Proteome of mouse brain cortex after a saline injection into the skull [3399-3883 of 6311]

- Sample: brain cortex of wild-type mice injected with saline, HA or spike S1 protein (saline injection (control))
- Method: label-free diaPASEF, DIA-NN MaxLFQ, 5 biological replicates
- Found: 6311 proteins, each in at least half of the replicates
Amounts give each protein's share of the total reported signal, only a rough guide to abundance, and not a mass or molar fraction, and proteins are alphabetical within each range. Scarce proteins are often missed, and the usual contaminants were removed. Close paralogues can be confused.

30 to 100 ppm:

| Symbol | Description |
| --- | --- |
| Aamdc | Mth938 domain-containing protein |
| Acsl3 | Fatty acid CoA ligase Acsl3 |
| Arcn1 | Coatomer subunit delta |
| Arl1 | ADP-ribosylation factor-like protein 1 |
| Atg13 | Autophagy-related protein 13 |
| Atl2 | Atlastin-2 |
| Atp6v0c | V-type proton ATPase 16 kDa proteolipid subunit c |
| Atrx | Transcriptional regulator ATRX |
| Bcl10 | B-cell lymphoma/leukemia 10 |
| Bltp1 | Bridge-like lipid transfer protein family member 1 |
| Ccdc28a | Coiled-coil domain-containing 28A |
| Ccdc43 | Coiled-coil domain-containing protein 43 |
| Celf5 | CUGBP, Elav-like family member 5 |
| Chchd1 | Small ribosomal subunit protein mS37 |
| Commd6 | COMM domain-containing protein 6 |
| Cpm | Carboxypeptidase M |
| D17h6s53e | Uncharacterized protein C6orf47 homolog |
| Ddx23 | RNA helicase |
| Ddx50 | ATP-dependent RNA helicase DDX50 |
| Diaph2 | Protein diaphanous homolog 2 |
| Eloa | Elongin-A |
| Fam217b | Family with sequence similarity 217, member B |
| Fgd1 | FYVE, RhoGEF and PH domain-containing protein 1 |
| Folh1 | Glutamate carboxypeptidase 2 |
| Gosr1 | Golgi SNAP receptor complex member 1 |
| Hexim1 | Protein HEXIM1 |
| Ipo4 | Importin-4 |
| Lama1 | Laminin subunit alpha-1 |
| Lemd3 | Inner nuclear membrane protein Man1 |
| Leo1 | RNA polymerase-associated protein LEO1 |
| Lrrtm3 | Leucine-rich repeat transmembrane neuronal protein 3 |
| Mapk8ip2 | C-Jun-amino-terminal kinase-interacting protein 2 |
| Mdga2 | MAM domain-containing glycosylphosphatidylinositol anchor protein 2 |
| Mta2 | Metastasis-associated protein MTA2 |
| Mtmr2 | Phosphatidylinositol-3,5-bisphosphate 3-phosphatase MTMR2 |
| Myl1 | Myosin light chain 1/3, skeletal muscle isoform |
| Nadk2 | NAD kinase 2, mitochondrial |
| Nhp2 | H/ACA ribonucleoprotein complex subunit 2 |
| Nmt2 | Glycylpeptide N-tetradecanoyltransferase 2 |
| P33monox | Putative monooxygenase p33MONOX |
| Pde6d | Retinal rod rhodopsin-sensitive cGMP 3',5'-cyclic phosphodiesterase subunit delta |
| Pdp1 | [Pyruvate dehydrogenase [acetyl-transferring]]-phosphatase 1, mitochondrial |
| Pdzrn3 | E3 ubiquitin-protein ligase PDZRN3 |
| Phldb1 | Pleckstrin homology-like domain family B member 1 |
| Pik3r4 | Phosphoinositide 3-kinase regulatory subunit 4 |
| Ppp2r2d | Serine/threonine-protein phosphatase 2A 55 kDa regulatory subunit B delta isoform |
| Prune1 | Exopolyphosphatase PRUNE1 |
| Psmd3 | 26S proteasome non-ATPase regulatory subunit 3 |
| Psme3ip1 | PSME3-interacting protein |
| Rab30 | Ras-related protein Rab-30 |
| Ranbp3 | Ran-binding protein 3 |
| Rftn2 | Raftlin-2 |
| Rims3 | Regulating synaptic membrane exocytosis protein 3 |
| Scfd2 | Sec1 family domain-containing protein 2 |
| Scoc | Short coiled-coil protein |
| Shisa6 | Protein shisa-6 |
| Slc22a17 | Solute carrier family 22 member 17 |
| Smndc1 | Survival of motor neuron-related-splicing factor 30 |
| Srp72 | Signal recognition particle subunit SRP72 |
| Stambp | STAM-binding protein |
| Tmf1 | TATA element modulatory factor |
| Tnpo3 | Transportin-3 |
| Trappc12 | Trafficking protein particle complex subunit 12 |
| Tspyl4 | Testis-specific Y-encoded-like protein 4 |
| Ube4a | Ubiquitin conjugation factor E4 A |
| Usp25 | Ubiquitin carboxyl-terminal hydrolase 25 |
| Vps8 | Vacuolar protein sorting-associated protein 8 homolog |

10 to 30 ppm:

| Gene | Protein |
| --- | --- |
| Abca2 | ATP-binding cassette sub-family A member 2 |
| Abcg2 | Broad substrate specificity ATP-binding cassette transporter ABCG2 |
| Abhd11 | sn-1-specific diacylglycerol lipase ABHD11 |
| Ablim3 | Actin-binding LIM protein 3 |
| Acad8 | Isobutyryl-CoA dehydrogenase, mitochondrial |
| Acadsb | Short/branched chain specific acyl-CoA dehydrogenase, mitochondrial |
| Acap2 | Arf-GAP with coiled-coil, ANK repeat and PH domain-containing protein 2 |
| Acbd3 | Golgi resident protein GCP60 |
| Acot1/Acot2 | Acyl-coenzyme A thioesterase 1 |
| Actl6a | Actin-like protein 6A |
| Acvr1 | Activin receptor type-1 |
| Adi1 | Acireductone dioxygenase |
| Adprh | ADP-ribosylhydrolase ARH1 |
| Adrm1 | Proteasomal ubiquitin receptor ADRM1 |
| Agfg2 | Arf-GAP domain and FG repeat-containing protein 2 |
| Agpat1 | 1-acyl-sn-glycerol-3-phosphate acyltransferase alpha |
| Agpat3 | 1-acyl-sn-glycerol-3-phosphate acyltransferase gamma |
| Ak9 | Adenylate kinase 9 |
| Akap6 | A kinase (PRKA) anchor protein 6 |
| Akap9 | A-kinase anchor protein 9 |
| Alad | Delta-aminolevulinic acid dehydratase |
| Anapc16 | Anaphase-promoting complex subunit 16 |
| Ankrd28 | Serine/threonine-protein phosphatase 6 regulatory ankyrin repeat subunit A |
| Ankrd63 | Ankyrin repeat domain-containing protein 63 |
| Anks1a | Ankyrin repeat and SAM domain-containing protein 1A |
| Ap1s1 | AP-1 complex subunit sigma-1A |
| Ap3m2 | AP-3 complex subunit mu-2 |
| Apex1 | DNA repair nuclease/redox regulator APEX1 |
| Appl2 | DCC-interacting protein 13-beta |
| Arhgef1 | Rho guanine nucleotide exchange factor 1 |
| Arhgef18 | Rho guanine nucleotide exchange factor 18 |
| Arih1 | E3 ubiquitin-protein ligase ARIH1 |
| Ark2n | Protein ARK2N |
| Arl6 | ADP-ribosylation factor-like protein 6 |
| Armc10 | Armadillo repeat-containing protein 10 |
| Armc8 | Armadillo repeat-containing protein 8 |
| Armcx3 | Armadillo repeat-containing X-linked protein 3 |
| Arrb1 | Beta-arrestin-1 |
| Asphd2 | Aspartate beta-hydroxylase domain-containing protein 2 |
| Ate1 | Arginyl-tRNA--protein transferase 1 |
| Atg5 | Autophagy protein 5 |
| Atp9a | Probable phospholipid-transporting ATPase IIA |
| Babam2 | BRISC and BRCA1-A complex member 2 |
| Baiap2l1 | BAR/IMD domain-containing adapter protein 2-like 1 |
| Bet1 | BET1 homolog |
| Bgn | Biglycan |
| Bles03 | UPF0696 protein C11orf68 homolog |
| Bloc1s1 | Biogenesis of lysosome-related organelles complex 1 subunit 1 |
| Bloc1s4 | Biogenesis of lysosome-related organelles complex 1 subunit 4 |
| Blvrb | Flavin reductase (NADPH) |
| Borcs8 | BLOC-1-related complex subunit 8 |
| Brinp1 | BMP/retinoic acid-inducible neural-specific protein 1 |
| Btf3 | Transcription factor BTF3 |
| Bud31 | Protein BUD31 homolog |
| Capn5 | Calpain-5 |
| Cavin2 | Caveolae-associated protein 2 |
| Cbl | E3 ubiquitin-protein ligase CBL |
| Cc2d1b | Coiled-coil and C2 domain-containing protein 1B |
| Ccdc51 | Mitochondrial potassium channel |
| Ccdc93 | Coiled-coil domain-containing protein 93 |
| Ccm2 | Cerebral cavernous malformations protein 2 homolog |
| Ccnyl1 | Cyclin-Y-like protein 1 |
| Ccs | Copper chaperone for superoxide dismutase |
| Cdh12 | Cadherin-12 |
| Cdh9 | Cadherin-9 |
| Cdk16 | Cyclin-dependent kinase 16 |
| Cdk2ap1 | Cyclin-dependent kinase 2-associated protein 1 |
| Cdk5rap3 | CDK5 regulatory subunit-associated protein 3 |
| Celf3 | CUGBP Elav-like family member 3 |
| Cert1 | Ceramide transfer protein |
| Champ1 | Chromosome alignment-maintaining phosphoprotein 1 |
| Chchd7 | Coiled-coil-helix-coiled-coil-helix domain-containing protein 7 |
| Chd4 | Chromodomain-helicase-DNA-binding protein 4 |
| Chid1 | Chitinase domain-containing protein 1 |
| Cisd3 | CDGSH iron-sulfur domain-containing protein 3, mitochondrial |
| Cldnd1 | Claudin domain-containing protein 1 |
| Cnnm2 | Metal transporter CNNM2 |
| Cnot1 | CCR4-NOT transcription complex subunit 1 |
| Coasy | Bifunctional coenzyme A synthase |
| Coil | Coilin |
| Col6a2 | Collagen alpha-2(VI) chain |
| Col6a3 | Collagen, type VI, alpha 3 |
| Colec12 | Collectin-12 |
| Copg1 | Coatomer subunit gamma-1 |
| Coq5 | 2-methoxy-6-polyprenyl-1,4-benzoquinol methylase, mitochondrial |
| Coq6 | Ubiquinone biosynthesis monooxygenase COQ6, mitochondrial |
| Cox7a2l | Cytochrome c oxidase subunit 7A2-like, mitochondrial |
| Cracd | Capping protein-inhibiting regulator of actin dynamics |
| Csnk2a2 | Casein kinase II subunit alpha' |
| Cstf2t | Cleavage stimulation factor subunit 2 tau variant |
| Ctif | CBP80/20-dependent translation initiation factor |
| Cuedc1 | CUE domain-containing protein 1 |
| Cul1 | Cullin-1 |
| Cystm1 | Cysteine-rich and transmembrane domain-containing protein 1 |
| Dact3 | Dapper homolog 3 |
| Dbr1 | Lariat debranching enzyme |
| Dgkd | Diacylglycerol kinase delta |
| Dhrs4 | Dehydrogenase/reductase SDR family member 4 |
| Dnajc17 | DnaJ homolog subfamily C member 17 |
| Dnajc3 | DnaJ homolog subfamily C member 3 |
| Dnm2 | Dynamin-2 |
| Dock4 | Dedicator of cytokinesis protein 4 |
| Dock5 | Dedicator of cytokinesis protein 5 |
| Dock7 | Dedicator of cytokinesis protein 7 |
| Drg2 | Developmentally-regulated GTP-binding protein 2 |
| Ebna1bp2 | Probable rRNA-processing protein EBP2 |
| Ecpas | Proteasome adapter and scaffold protein ECM29 |
| Edc3 | Enhancer of mRNA-decapping protein 3 |
| Efl1 | Elongation factor-like GTPase 1 |
| Efnb1 | Ephrin-B1 |
| Efnb3 | Ephrin-B3 |
| Ehd4 | EH domain-containing protein 4 |
| Eif3i | Eukaryotic translation initiation factor 3 subunit I |
| Eif3l | Eukaryotic translation initiation factor 3 subunit L |
| Eif4enif1 | Eukaryotic translation initiation factor 4E transporter |
| Elfn1 | Protein ELFN1 |
| Elp1 | Elongator complex protein 1 |
| Emc1 | ER membrane protein complex subunit 1 |
| Emc2 | ER membrane protein complex subunit 2 |
| Eml2 | Echinoderm microtubule-associated protein-like 2 |
| Enpp4 | Bis(5'-adenosyl)-triphosphatase enpp4 |
| Epg5 | Ectopic P granules protein 5 homolog |
| Eps8l2 | Epidermal growth factor receptor kinase substrate 8-like protein 2 |
| Eri3 | ERI1 exoribonuclease 3 |
| Esyt1 | Extended synaptotagmin-1 |
| Esyt2 | Extended synaptotagmin-2 |
| Extl3 | Exostosin-like 3 |
| Faah | Fatty-acid amide hydrolase 1 |
| Fam107a | Actin-associated protein FAM107A |
| Fam13c | Protein FAM13C |
| Fat1 | FAT atypical cadherin 1 |
| Fbxl16 | F-box/LRR-repeat protein 16 |
| Fcho1 | F-BAR domain only protein 1 |
| Fcho2 | F-BAR domain only protein 2 |
| Fdx1 | Adrenodoxin, mitochondrial |
| Flad1 | FAD synthase |
| Fmod | Fibromodulin |
| Fn3k | Fructosamine-3-kinase |
| Fndc3a | Fibronectin type-III domain-containing protein 3A |
| Fnta | Protein farnesyltransferase/geranylgeranyltransferase type-1 subunit alpha |
| Foxk1 | Forkhead box protein K1 |
| Foxk2 | Forkhead box protein K2 |
| Frmpd3 | FERM and PDZ domain-containing 3 |
| Fundc2 | FUN14 domain-containing protein 2 |
| Fxn | Frataxin, mitochondrial |
| Fxr2 | RNA-binding protein FXR2 |
| Fyn | Tyrosine-protein kinase Fyn |
| Galk1 | Galactokinase |
| Gatc | Glutamyl-tRNA(Gln) amidotransferase subunit C, mitochondrial |
| Gfus | GDP-L-fucose synthase |
| Ggt1 | Glutathione hydrolase 1 proenzyme |
| Glb1 | Beta-galactosidase |
| Glyr1 | Cytokine-like nuclear factor N-PAC |
| Gm2a | Ganglioside GM2 activator |
| Gmpr | GMP reductase 1 |
| Gmpr2 | GMP reductase 2 |
| Gnptab | N-acetylglucosamine-1-phosphotransferase subunits alpha/beta |
| Gopc | Golgi-associated PDZ and coiled-coil motif-containing protein |
| Gpc6 | Glypican-6 |
| Gpkow | G-patch domain and KOW motifs-containing protein |
| Gprin3 | G protein-regulated inducer of neurite outgrowth 3 |
| Grsf1 | G-rich sequence factor 1 |
| Gskip | GSK3B-interacting protein |
| Gss | Glutathione synthetase |
| H2-D1 | H-2 class I histocompatibility antigen, D-P alpha chain |
| H2-L | H-2 class I histocompatibility antigen, L-D alpha chain |
| Hace1 | E3 ubiquitin-protein ligase HACE1 |
| Hbs1l | HBS1-like protein |
| Hcfc1 | Host cell factor 1 |
| Hdac11 | Histone deacetylase 11 |
| Hdac6 | Protein deacetylase HDAC6 |
| Hddc2 | 5'-deoxynucleotidase HDDC2 |
| Hdhd3 | Haloacid dehalogenase-like hydrolase domain-containing protein 3 |
| Herc1 | HECT and RLD domain-containing E3 ubiquitin protein ligase family member 1 |
| Herc2 | E3 ubiquitin-protein ligase HERC2 |
| Hexa | Beta-hexosaminidase subunit alpha |
| Hmgb3 | High mobility group protein B3 |
| Hnrnpul1 | Heterogeneous nuclear ribonucleoprotein U-like protein 1 |
| Hsd17b4 | Peroxisomal multifunctional enzyme type 2 |
| Hspa13 | Heat shock 70 kDa protein 13 |
| Iah1 | Isoamyl acetate-hydrolyzing esterase 1 homolog |
| Ide | Insulin-degrading enzyme |
| Igf2r | Cation-independent mannose-6-phosphate receptor |
| Il1rap | Interleukin-1 receptor accessory protein |
| Ilkap | Integrin-linked kinase-associated serine/threonine phosphatase 2C |
| Inpp5f | Phosphatidylinositide phosphatase SAC2 |
| Ipo9 | Importin-9 |
| Iqgap2 | Ras GTPase-activating-like protein IQGAP2 |
| Irf2bp1 | Interferon regulatory factor 2-binding protein 1 |
| Ist1 | IST1 homolog |
| Jakmip2 | Janus kinase and microtubule-interacting protein 2 |
| Kank3 | KN motif and ankyrin repeat domain-containing protein 3 |
| Kcna6 | Potassium voltage-gated channel subfamily A member 6 |
| Kcnab1 | Voltage-gated potassium channel subunit beta-1 |
| Kcnh1 | Voltage-gated delayed rectifier potassium channel KCNH1 |
| Kcnj9 | G protein-activated inward rectifier potassium channel 3 |
| Khdrbs2 | KH domain-containing, RNA-binding, signal transduction-associated protein 2 |
| Kif1c/Kif1a/Kif1b | Kinesin-like protein KIF1C |
| Kndc1 | Kinase non-catalytic C-lobe domain-containing protein 1 |
| Krt18 | Keratin, type I cytoskeletal 18 |
| Ksr2 | Kinase suppressor of Ras 2 |
| Lama2 | Laminin subunit alpha-2 |
| Lamp1 | Lysosome-associated membrane glycoprotein 1 |
| Larp4 | La-related protein 4 |
| Lars2 | Probable leucine--tRNA ligase, mitochondrial |
| Lias | Lipoyl synthase, mitochondrial |
| Lima1 | LIM domain and actin-binding protein 1 |
| Lmcd1 | LIM and cysteine-rich domains protein 1 |
| Lrrtm4 | Leucine-rich repeat transmembrane neuronal protein 4 |
| Lrtm2 | Leucine-rich repeat and transmembrane domain-containing protein 2 |
| Lsm6 | U6 snRNA-associated Sm-like protein LSm6 |
| Lta4h | Leukotriene A-4 hydrolase |
| Ltn1 | E3 ubiquitin-protein ligase listerin |
| Lysmd2 | LysM and putative peptidoglycan-binding domain-containing protein 2 |
| Maea | E3 ubiquitin-protein transferase MAEA |
| Mcf2l | Guanine nucleotide exchange factor DBS |
| Meak7 | MTOR-associated protein MEAK7 |
| Mgrn1 | E3 ubiquitin-protein ligase MGRN1 |
| Mlc1 | Membrane protein MLC1 |
| Mogs | Mannosyl-oligosaccharide glucosidase |
| Mon2 | Protein MON2 homolog |
| Mpdz | Multiple PDZ domain protein |
| Mpi | Mannose-6-phosphate isomerase |
| Mrpl1 | Large ribosomal subunit protein uL1m |
| Mrpl11 | Large ribosomal subunit protein uL11m |
| Mrpl14 | Large ribosomal subunit protein uL14m |
| Mrpl16 | Large ribosomal subunit protein uL16m |
| Mrpl39 | Large ribosomal subunit protein mL39 |
| Mrpl54 | Large ribosomal subunit protein mL54 |
| Mrpl57 | Large ribosomal subunit protein mL63 |
| Mrps18b | Small ribosomal subunit protein mS40 |
| Msto1 | Protein misato homolog 1 |
| Mtnd1 | NADH-ubiquinone oxidoreductase chain 1 |
| Mtnd4 | NADH-ubiquinone oxidoreductase chain 4 |
| Myh1 | Myosin-1 |
| Myo16 | Unconventional myosin-XVI |
| Myo1d | Unconventional myosin-Id |
| N4bp3 | NEDD4-binding protein 3 |
| Nagk | N-acetyl-D-glucosamine kinase |
| Necap2 | Adaptin ear-binding coat-associated protein 2 |
| Nectin3 | Nectin-3 |
| Nkiras1 | NF-kappa-B inhibitor-interacting Ras-like protein 1 |
| Nlrx1 | NLR family member X1 |
| Npc1 | NPC intracellular cholesterol transporter 1 |
| Nploc4 | Nuclear protein localization protein 4 homolog |
| Nr3c1 | Glucocorticoid receptor |
| Nsmf | NMDA receptor synaptonuclear signaling and neuronal migration factor |
| Nt5c3a | Cytosolic 5'-nucleotidase 3A |
| Nubpl | Iron-sulfur cluster transfer protein NUBPL |
| Nudt16 | U8 snoRNA-decapping enzyme |
| Nudt9 | ADP-ribose pyrophosphatase, mitochondrial |
| Nufip2 | FMR1-interacting protein NUFIP2 |
| Nup133 | Nuclear pore complex protein Nup133 |
| Nup153 | Nuclear pore complex protein Nup153 |
| Nup205 | Nucleoporin 205 |
| Nup54 | Nuclear pore complex protein Nup54 |
| Nup88 | Nuclear pore complex protein Nup88 |
| Nup98 | Nuclear pore complex protein Nup98-Nup96 |
| Nyap1 | Neuronal tyrosine-phosphorylated phosphoinositide-3-kinase adapter 1 |
| Ogfrl1 | Opioid growth factor receptor-like protein 1 |
| Otud4 | OTU domain-containing protein 4 |
| Pabpc4 | Polyadenylate-binding protein |
| Pak4 | Serine/threonine-protein kinase PAK 4 |
| Pcif1 | mRNA (2'-O-methyladenosine-N(6)-)-methyltransferase |
| Pcm1 | Pericentriolar material 1 protein |
| Pcmtd2 | Protein-L-isoaspartate O-methyltransferase domain-containing protein 2 |
| Pcyox1l | Prenylcysteine oxidase 1-like |
| Pde4b | Phosphodiesterase |
| Pdlim7 | PDZ and LIM domain protein 7 |
| Pfkfb1 | 6-phosphofructo-2-kinase/fructose-2,6-bisphosphatase 1 |
| Pi4k2a | Phosphatidylinositol 4-kinase type 2-alpha |
| Pigs | GPI-anchor transamidase component PIGS |
| Pisd | Phosphatidylserine decarboxylase proenzyme, mitochondrial |
| Plaat3 | Phospholipase A and acyltransferase 3 |
| Plcd1 | 1-phosphatidylinositol 4,5-bisphosphate phosphodiesterase delta-1 |
| Plcg1 | 1-phosphatidylinositol 4,5-bisphosphate phosphodiesterase gamma-1 |
| Plch1 | 1-phosphatidylinositol 4,5-bisphosphate phosphodiesterase eta-1 |
| Plekho2 | Pleckstrin homology domain-containing family O member 2 |
| Plppr3 | Phospholipid phosphatase-related protein type 3 |
| Pnisr | Arginine/serine-rich protein PNISR |
| Pnpla8 | Calcium-independent phospholipase A2-gamma |
| Polb | DNA polymerase beta |
| Polr2i | DNA-directed RNA polymerase II subunit RPB9 |
| Polr2m | DNA-directed RNA polymerase II subunit GRINL1A |
| Ppil1 | Peptidyl-prolyl cis-trans isomerase-like 1 |
| Ppp1r16a | Protein phosphatase 1 regulatory subunit 16A |
| Ppp3cc | Serine/threonine-protein phosphatase 2B catalytic subunit gamma isoform |
| Prickle1 | Prickle-like protein 1 |
| Prkaa1 | 5'-AMP-activated protein kinase catalytic subunit alpha-1 |
| Prkaa2 | 5'-AMP-activated protein kinase catalytic subunit alpha-2 |
| Prkacb | cAMP-dependent protein kinase catalytic subunit beta |
| Prrt1 | Proline-rich transmembrane protein 1 |
| Psmb3 | Proteasome subunit beta type-3 |
| Psme2 | Proteasome activator complex subunit 2 |
| Psph | Phosphoserine phosphatase |
| Ptgfrn | Prostaglandin F2 receptor negative regulator |
| Ptp4a1 | Protein tyrosine phosphatase type IVA 1 |
| Ptpn9 | Tyrosine-protein phosphatase non-receptor type 9 |
| Pts | 6-pyruvoyl tetrahydrobiopterin synthase |
| Pycr2 | Pyrroline-5-carboxylate reductase 2 |
| Q9CYS6 | Uncharacterized protein C2orf72 homolog |
| Rab24 | Ras-related protein Rab-24 |
| Rab8a | Ras-related protein Rab-8A |
| Rabep2 | Rab GTPase-binding effector protein 2 |
| Rae1 | mRNA export factor |
| Ranbp10 | Ran-binding protein 10 |
| Rapgef5 | Rap guanine nucleotide exchange factor 5 |
| Rasip1 | Ras-interacting protein 1 |
| Rbm12 | RNA-binding protein 12 |
| Rbm4/Rbm4b | RNA-binding protein 4 |
| Rbm42 | RNA-binding protein 42 |
| Rcan1 | Calcipressin-1 |
| Rexo2 | Oligoribonuclease, mitochondrial |
| Rgs19 | Regulator of G-protein signaling 19 |
| Rimoc1 | RAB7A-interacting MON1-CCZ1 complex subunit 1 |
| Rnf113a2 | Ring finger protein 113A2 |
| Rnf150 | RING finger protein 150 |
| Rnf181 | E3 ubiquitin-protein ligase RNF181 |
| Rnf187 | E3 ubiquitin-protein ligase RNF187 |
| Rnf20 | E3 ubiquitin-protein ligase BRE1A |
| Rnf41 | E3 ubiquitin-protein ligase NRDP1 |
| RO60 | RNA-binding protein Ro60 |
| Rpl14 | Large ribosomal subunit protein eL14 |
| Rpl18a | Large ribosomal subunit protein eL20 |
| Rpl23 | Large ribosomal subunit protein uL14 |
| Rpl34 | Large ribosomal subunit protein eL34 |
| Rspry1 | RING finger and SPRY domain-containing protein 1 |
| Rtkn | Rhotekin |
| Rtn4rl1 | Reticulon-4 receptor-like 1 |
| Ryr3/Ryr2 | Ryanodine receptor 3 |
| S100a10 | Protein S100-A10 |
| Sacs | Sacsin |
| Satb2 | DNA-binding protein SATB2 |
| Sbds | Ribosome maturation protein SBDS |
| Scyl1 | N-terminal kinase-like protein |
| Sdc4 | Syndecan-4 |
| Sdf2l1 | Stromal cell-derived factor 2-like protein 1 |
| Sdk2 | Protein sidekick-2 |
| Sec14l2 | SEC14-like protein 2 |
| Sec61g | Protein transport protein Sec61 subunit gamma |
| Sec63 | Translocation protein SEC63 homolog |
| Sephs1 | Selenide, water dikinase 1 |
| Sf3b6 | Splicing factor 3B subunit 6 |
| Sgsm1 | Small G protein signaling modulator 1 |
| Shfl | Shiftless antiviral inhibitor of ribosomal frameshifting protein homolog |
| Slc12a9 | Solute carrier family 12 member 9 |
| Slc25a10 | Mitochondrial dicarboxylate carrier |
| Slc25a46 | Mitochondrial outer membrane protein SLC25A46 |
| Slc4a7 | Sodium bicarbonate cotransporter 3 |
| Sltm | SAFB-like transcription modulator |
| Smarca4/Smarca2 | SWI/SNF-related matrix-associated actin-dependent regulator of chromatin subfamily A member 4 |
| Smarcd3 | SWI/SNF-related matrix-associated actin-dependent regulator of chromatin subfamily D member 3 |
| Smcr8 | Guanine nucleotide exchange protein SMCR8 |
| Smpd1 | Sphingomyelin phosphodiesterase |
| Sntb2 | Beta-2-syntrophin |
| Sod3 | Extracellular superoxide dismutase [Cu-Zn] |
| Spats2 | Spermatogenesis-associated serine-rich protein 2 |
| Spock3 | Testican-3 |
| Srp68 | Signal recognition particle subunit SRP68 |
| Srsf9 | Serine/arginine-rich splicing factor 9 |
| Ssr4 | Translocon-associated protein subunit delta |
| Stau1 | Double-stranded RNA-binding protein Staufen homolog 1 |
| Stau2 | Double-stranded RNA-binding protein Staufen homolog 2 |
| Stx5 | Syntaxin-5 |
| Sumo1 | Small ubiquitin-related modifier 1 |
| Supt4h1a/Supt4h1b | Transcription elongation factor SPT4-A |
| Synm | Synemin |
| Synrg | Synergin gamma |
| Tab1 | TGF-beta-activated kinase 1 and MAP3K7-binding protein 1 |
| Taf15 | TAF15 RNA polymerase II, TATA box binding protein (TBP)-associated factor |
| Tars1 | Threonine--tRNA ligase 1, cytoplasmic |
| Tbc1d10a | TBC1 domain family member 10A |
| Tbce | Tubulin-specific chaperone E |
| Tecr | Very-long-chain enoyl-CoA reductase |
| Terf2ip | Telomeric repeat-binding factor 2-interacting protein 1 |
| Tex2 | Testis-expressed protein 2 |
| Tfe3/Tfeb | Transcription factor E3 |
| Tmeff1 | Tomoregulin-1 |
| Tmem132a | Transmembrane protein 132A |
| Tmem43 | Transmembrane protein 43 |
| Tmem63b | Mechanosensitive cation channel TMEM63B |
| Tmem87a | Transmembrane protein 87A |
| Tmem94 | Transmembrane protein 94 |
| Tnrc6b | Trinucleotide repeat-containing gene 6B protein |
| Trappc6b | Trafficking protein particle complex subunit 6B |
| Tsc22d2 | TSC22 domain family protein 2 |
| Tssc4 | U5 small nuclear ribonucleoprotein TSSC4 |
| Ttc9b | Tetratricopeptide repeat protein 9B |
| Ttpal | Alpha-tocopherol transfer protein-like |
| Tubg2 | Tubulin gamma-2 chain |
| Tusc3 | Dolichyl-diphosphooligosaccharide--protein glycosyltransferase subunit TUSC3 |
| Txndc15 | Thioredoxin domain-containing protein 15 |
| Ube2z | Ubiquitin-conjugating enzyme E2 Z |
| Ubl7 | Ubiquitin-like protein 7 |
| Ubqln4 | Ubiquilin-4 |
| Ubr3 | E3 ubiquitin-protein ligase UBR3 |
| Uckl1 | Uridine-cytidine kinase-like 1 |
| Ufsp2 | Ufm1-specific protease 2 |
| Unk | RING finger protein unkempt homolog |
| Urb1 | Nucleolar pre-ribosomal-associated protein 1 |
| Urod | Uroporphyrinogen decarboxylase |
| Usp10 | Ubiquitin carboxyl-terminal hydrolase 10 |
| Vamp7 | Vesicle-associated membrane protein 7 |
| Vars1 | Valine--tRNA ligase |
| Vasp | Vasodilator-stimulated phosphoprotein |
| Vldlr | Very low-density lipoprotein receptor |
| Vma22 | Vacuolar ATPase assembly protein VMA22 |
| Vps16 | Vacuolar protein sorting-associated protein 16 homolog |
| Vps37b | Vacuolar protein sorting-associated protein 37B |
| Vps37c | Vacuolar protein sorting-associated protein 37C |
| Vps50 | Syndetin |
| Vwa1 | von Willebrand factor A domain-containing protein 1 |
| Wdr91 | WD repeat-containing protein 91 |
| Xrn2 | 5'-3' exoribonuclease 2 |
| Ybx1/Ybx3 | Y-box-binding protein 1 |
| Zdhhc8 | Palmitoyltransferase ZDHHC8 |
| Zmym4 | Zinc finger MYM-type protein 4 |
| Znf281 | Zinc finger protein 281 |